# Phagosome lumen proximity labeling around HRP-coated Escherichia coli in immortalized mouse bone marrow-derived macrophages

Immortalized mouse bone marrow-derived macrophages were fed Escherichia coli coated with horseradish peroxidase (HRP), and phagocytosis proceeded for about half an hour. A one-minute hydrogen peroxide pulse let HRP convert alkyne phenol into radicals that tag nearby proteins in the phagosome lumen. Tagged proteins were then clicked to biotin and enriched on streptavidin. The comparison is with macrophages that took up E. coli without HRP, which reports background binding and labeling that does not depend on HRP.

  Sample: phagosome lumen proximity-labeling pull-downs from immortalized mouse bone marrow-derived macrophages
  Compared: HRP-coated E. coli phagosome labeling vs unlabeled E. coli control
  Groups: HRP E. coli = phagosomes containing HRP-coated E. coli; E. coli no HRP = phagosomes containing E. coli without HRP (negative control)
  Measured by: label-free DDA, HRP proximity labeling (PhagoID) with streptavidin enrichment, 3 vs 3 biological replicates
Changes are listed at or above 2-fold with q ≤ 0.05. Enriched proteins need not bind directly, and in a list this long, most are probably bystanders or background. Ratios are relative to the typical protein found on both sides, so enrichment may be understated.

Of 1544 proteins tested, 239 were enriched.

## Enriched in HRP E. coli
  Ctsa	65-fold, q=0.0002
  Manba	34-fold, q=0.0002
  Naglu	22-fold, q=0.0001
  Gusb	12-fold, q=0.0001
  Hexa	10-fold, q=0.002
  Ctsb	10-fold, q=0.0001
  Ctsk	9.8-fold, q=0.0001
  Ctsd	9.2-fold, q=0.0001
  Ctss	8.7-fold, q=0.0001
  Cd68	7.5-fold, q=0.0001
  Ctsz	7.3-fold, q=0.0004
  Fubp1	7.2-fold, q=0.0001
  Slc3a2	7-fold, q=0.003
  Por	7-fold, q=0.002
  Dpp7	6.9-fold, q=0.0001
  Gpnmb	6.4-fold, q=0.001
  Soat1	5.9-fold, q=0.0003
  Hexb	5.7-fold, q=0.0004
  Plxnb2	5.5-fold, q=0.0004
  Atxn2l	5-fold, q=0.002
  Trim28	4.9-fold, q=0.0004
  Prrc2c	4.6-fold, q=0.003
  Hnrnpll	4.4-fold, q=0.0002
  Pld4	4.3-fold, q=0.0002
  Kif5b	4.3-fold, q=0.02
  Sf1	4.2-fold, q=0.0007
  Tlr7	4.1-fold, q=0.02
  Lipa	4.1-fold, q=0.001
  Flnb	4-fold, q=0.005
  Rrp1b	3.8-fold, q=0.0006
  Gaa	3.8-fold, q=0.008
  Huwe1	3.8-fold, q=0.0006
  Usp9x	3.8-fold, q=0.003
  Trip12	3.6-fold, q=0.002
  Dync1i2	3.4-fold, q=0.003
  Ubr4	3.2-fold, q=0.002
  Mdn1	3.2-fold, q=0.0004
  Ahnak	3.1-fold, q=0.0002
  Atp6v0a1	3.1-fold, q=0.004
  Hgsnat	3.1-fold, q=0.001
  FAM120A	3-fold, q=0.008
  Smc3	3-fold, q=0.02
  Matr3	3-fold, q=0.005
  Arhgap45	3-fold, q=0.005
  Sin3a	2.9-fold, q=0.0009
  Ogt	2.9-fold, q=0.003
  Ssrp1	2.9-fold, q=0.004
  Wdr43	2.9-fold, q=0.009
  Polr2a	2.8-fold, q=0.007
  Uso1	2.8-fold, q=0.002
  Gemin5	2.8-fold, q=0.004
  Sqstm1	2.7-fold, q=0.02
  Nub1	2.7-fold, q=0.005
  Sf3a2	2.6-fold, q=0.005
  Elp2	2.6-fold, q=0.004
  Macf1	2.6-fold, q=0.0008
  Anpep	2.5-fold, q=0.001
  Serbp1	2.5-fold, q=0.0003
  Sfpq	2.4-fold, q=0.0001
  Sf3b2	2.4-fold, q=0.01
  Ankfy1	2.3-fold, q=0.007
  rplB from Escherichia coli	2.3-fold, q=0.02
  Itgam	2.3-fold, q=0.02
  Colec12	2.3-fold, q=0.001
  Usp7	2.3-fold, q=0.04
  ompA from Escherichia coli	2.3-fold, q=0.0007
  Ncapd2	2.3-fold, q=0.007
  Atg7	2.3-fold, q=0.007
  Heatr1	2.2-fold, q=0.05
  Larp1	2.2-fold, q=0.002
  Ppat	2.2-fold, q=0.008
  Dip2b	2.2-fold, q=0.02
  Ddx27	2.2-fold, q=0.05
  Ddx42	2.2-fold, q=0.01
  Caprin1	2.2-fold, q=0.004
  Vapa	2.1-fold, q=0.02
  H2aj/H2ac12/H2ac15/…	2.1-fold, q=0.005
  Top2a	2.1-fold, q=0.02
  Nup188	2.1-fold, q=0.002
  Copg1	2.1-fold, q=0.02
  gapA from Escherichia coli	2-fold, q=0.004
  Immt	2-fold, q=0.03
  Pak2	2-fold, q=0.01
  Pum3	2-fold, q=0.007

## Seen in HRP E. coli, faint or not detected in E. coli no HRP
  Dpp9	3/3 replicates
  Lamp2	3/3 replicates
  Tlr13	3/3 replicates
  Grwd1	3/3 replicates
  Kif20b	3/3 replicates
  Gla	3/3 replicates
  Myh14	3/3 replicates
  Ppt1	3/3 replicates
  Eral1	3/3 replicates
  Ctsc	3/3 replicates
  Gns	3/3 replicates
  Glmp	3/3 replicates
  Creg1	3/3 replicates
  tnaA from Escherichia coli	3/3 replicates
  Plin3	3/3 replicates
  Afg2a	3/3 replicates
  Gnb1	3/3 replicates
  Gba1	3/3 replicates
  Man2b2	3/3 replicates
  Golgb1	3/3 replicates
  ompX from Escherichia coli	3/3 replicates
  Ifi30	3/3 replicates
  Srrm1	3/3 replicates
  rplN from Escherichia coli	3/3 replicates
  ompC from Escherichia coli	3/3 replicates
  Ruvbl1	3/3 replicates
  Pld3	3/3 replicates
  Plbd2	3/3 replicates
  Lgmn	3/3 replicates
  Npc1	3/3 replicates
  Slc7a5	3/3 replicates
  Glb1	3/3 replicates
  lpp from Escherichia coli	3/3 replicates
  Smpdl3b	3/3 replicates
  Sec13	3/3 replicates
  Lgals3bp	3/3 replicates
  Tpt1	3/3 replicates
  rpsL from Escherichia coli	3/3 replicates
  lamB from Escherichia coli	3/3 replicates
  rpsK from Escherichia coli	3/3 replicates
  Exosc7	3/3 replicates
  aceE from Escherichia coli	3/3 replicates
  Smarcc1	3/3 replicates
  rplE from Escherichia coli	3/3 replicates
  Impdh1	3/3 replicates
  Arsb	3/3 replicates
  Prp4k	3/3 replicates
  Slc38a2	3/3 replicates
  Ptrh2	3/3 replicates
  Mrpl4	3/3 replicates
  ompT from Escherichia coli	3/3 replicates
  Cd44	3/3 replicates
  Fkbp1a	3/3 replicates
  Ndufs3	3/3 replicates
  Gstp1/Gstp2	3/3 replicates
  Hnrnpr	3/3 replicates
  Pla2g15	3/3 replicates
  rpsA from Escherichia coli	3/3 replicates
  Xpot	3/3 replicates
  Utp4	3/3 replicates
  Mapre2	3/3 replicates
  Cyb5b	3/3 replicates
  Ddx20	3/3 replicates
  Tmem205	3/3 replicates
  Mocs3	3/3 replicates
  Tigar	3/3 replicates
  Slc2a6	3/3 replicates
  Plau	3/3 replicates
  Prdx3	3/3 replicates
  Hsd17b11	3/3 replicates
  Degs1	3/3 replicates
  Nip7	3/3 replicates
  Nmd3	3/3 replicates
  Ctbs	3/3 replicates
  Cpne3	3/3 replicates
  aceF from Escherichia coli	3/3 replicates
  Eea1	3/3 replicates
  Tmem11	3/3 replicates
  Tomm22	3/3 replicates
  Scyl1	3/3 replicates
  Tut4	3/3 replicates
  bamA from Escherichia coli	3/3 replicates
  Alcam	3/3 replicates
  kduI from Escherichia coli	3/3 replicates
  Oasl1	3/3 replicates
  Arl6ip5	3/3 replicates
  Kcnab2	3/3 replicates
  Mrpl58	3/3 replicates
  rpsR from Escherichia coli	3/3 replicates
  Gapvd1	3/3 replicates
  Tst	3/3 replicates
  Gmfb	3/3 replicates
  Ybx1	3/3 replicates
  Metap1	3/3 replicates
  Psmd4	3/3 replicates
  Eif4h	3/3 replicates
  Rps29	3/3 replicates
  Ncstn	3/3 replicates
  Tut7	3/3 replicates
  Son	3/3 replicates
  Dgkz	3/3 replicates
  rpmE from Escherichia coli	3/3 replicates
  Hdgf	3/3 replicates
  Utp14a	3/3 replicates
  Rer1	3/3 replicates
  Naga	3/3 replicates
  Lnpep	3/3 replicates
  Fuca1	3/3 replicates
  Snrpd3	3/3 replicates
  Mfge8	3/3 replicates
  Aga	3/3 replicates
  Rps10	3/3 replicates
  Lilrb4a	3/3 replicates
  Lss	3/3 replicates
  Mvd	3/3 replicates
  Npc2	3/3 replicates
  Casp3	3/3 replicates
  Hsd17b10	3/3 replicates
  Preb	3/3 replicates
  Hcls1	3/3 replicates
  glpK from Escherichia coli	3/3 replicates
  Pik3r4	3/3 replicates
  Mrpl21	3/3 replicates
  Scly	3/3 replicates
  Wdr75	3/3 replicates
  lacI from Escherichia coli	3/3 replicates
  Lsm12	3/3 replicates
  Fam98a	3/3 replicates
  Atp5pd	3/3 replicates
  Sod2	3/3 replicates
  sdhA from Escherichia coli	3/3 replicates
  Sfxn3	3/3 replicates
  Sdhc	3/3 replicates
  Btf3	3/3 replicates
  Ktn1	3/3 replicates
  Sf3b4	3/3 replicates
  Btk	3/3 replicates
  Psmg2	3/3 replicates
  Naa11	3/3 replicates
  tig from Escherichia coli	3/3 replicates
  Pwp2	3/3 replicates
  Slc39a7	3/3 replicates
  Wdfy4	3/3 replicates
  Slc37a2	3/3 replicates
  Anxa3	3/3 replicates
  Emb	3/3 replicates
  C5ar1	3/3 replicates
  Api5	3/3 replicates
  Zmpste24	3/3 replicates
  rplQ from Escherichia coli	3/3 replicates
  Spns1	3/3 replicates
  Snrpb/Snrpn	3/3 replicates
  Usp19	3/3 replicates
  Fcgr2/Fcgr3	3/3 replicates
  Ubap2l	3/3 replicates

Lysosomal hydrolases and membrane proteins lead the enriched set (cathepsins A, B, D, K, S and Z, MANBA, NAGLU, GUSB, hexosaminidases, CD68, LAMP2). The endosomal nucleic-acid sensors TLR7 and TLR13 are also enriched, consistent with bacterial RNA sensing in this compartment.